Mus musculus P01636 Ig kappa chain V-V region MOPC 149

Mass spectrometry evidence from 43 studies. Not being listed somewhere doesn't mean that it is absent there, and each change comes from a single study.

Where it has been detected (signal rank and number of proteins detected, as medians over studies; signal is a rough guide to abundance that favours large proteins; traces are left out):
- ascites — rank 140 of 1500 (2 studies, 120 to 170)
- blood plasma — rank 170 of 420 (15 studies, middle half 140 to 210)
- blood plasma (Mus musculus with Candida albicans) — rank 200 of 450 (1 study)
- blood serum — rank 240 of 600 (2 studies, 190 to 290)
- urine — rank 430 of 1300 (2 studies, 160 to 700)
- bronchoalveolar lavage fluid — rank 970 of 1900 (2 studies, 180 to 1700)
- cecal contents (microbial community with Mus musculus) — rank 1100 of 1800 (1 study)
- bloodstream-form parasites (Trypanosoma brucei brucei with Mus musculus) — rank 2000 of 5300 (1 study)
- rectus femoris muscle — rank 1800 of 2700 (1 study)
- subcutaneous adipose tissue — rank 2900 of 6200 (2 studies, 1900 to 3900)
- colon — rank 2800 of 5700 (4 studies, 2100 to 3500)
- visceral adipose tissue — rank 3000 of 6400 (2 studies, 2200 to 3900)
- kidney glomerulus — rank 4000 of 8800 (1 study)
- liver — rank 3800 of 6500 (4 studies, 1700 to 4600)
- brown adipose tissue — rank 4300 of 7000 (2 studies, 3600 to 5100)

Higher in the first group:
- LPS + IL-4 stimulation vs naive [primary B cells from mouse lymph nodes, activated in culture]: 8.5-fold (n=3)
- malaria-associated ARDS at 7 days post-infection vs uninfected control [TCA/acetone-precipitated serum of adult male DBA/2 mice]: 3.6-fold (n=4)
- malaria-associated ARDS at 9 days post-infection vs uninfected control [TCA/acetone-precipitated serum of adult male DBA/2 mice]: 10-fold (n=4)
- C26 tumour-bearing cachexia vs PBS control, both vehicle-treated [liver of adult male CD2F1 mice]: 2.1-fold (n=4)
- imiquimod with vehicle gel vs vehicle gel only [back skin of adult mice]: 6.5-fold (n=6)
- proximal tubule megalin deletion vs Cre-negative control, before cardiac arrest and CPR [24 h urine collections from adult LRP2(fl/fl);apoE-Cre mice]: 13-fold (n=2)

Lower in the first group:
- activated vs naive [primary B cells from mouse lymph nodes]: quantified only in Naive (n=3)
- anti-IgM (40 h) vs naive [B cells purified from lymph nodes of adult C57BL/6 mice]: 1.8-fold (n=3)
- anti-IgM + anti-CD40 (40 h) vs naive [B cells purified from lymph nodes of adult C57BL/6 mice]: 2.3-fold (n=3)
- anti-IgM + anti-CD40 + IL-4 (40 h) vs naive [B cells purified from lymph nodes of adult C57BL/6 mice]: 2.4-fold (n=3)
- anti-IgM + IL-4 (40 h) vs naive [B cells purified from lymph nodes of adult C57BL/6 mice]: 2.3-fold (n=3)
- 5 days after Trypanosoma brucei brucei infection vs before infection, in control Black mice [blood plasma of C57BL/6 (Black) mice]: 3.9-fold (n=4)
- sepsis-associated acute kidney injury vs sepsis without kidney injury, both 24 h after LPS [kidney of adult male C57BL/6 mice]: quantified only in sepsis (n=6)
- liver-specific Uox knockout vs control [kidney of mice with hepatocyte-specific Uox deletion and control mice]: 2-fold (n=6)
- hepatocyte Tsc1 knockout vs wild type [livers of adult female mice after 24 h fasting]: 1.4-fold (n=4)
- 24 h 2D culture of primary hepatocytes vs whole liver [primary hepatocytes isolated from liver of adult male C57BL/6NTac mice and 2D-cultured vs liver of adult male C57BL/6NTac mice]: quantified only in Liver (n=8)